## PC 21:0_20:2

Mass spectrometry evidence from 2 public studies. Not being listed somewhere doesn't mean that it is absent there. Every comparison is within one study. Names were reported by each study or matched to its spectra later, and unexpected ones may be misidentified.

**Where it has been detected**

• liver (Mus musculus): 1 study
• blood plasma (Mus musculus): 1 study

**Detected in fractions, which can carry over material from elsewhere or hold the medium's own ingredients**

• skeletal muscle, mitochondria (Mus musculus): 1 study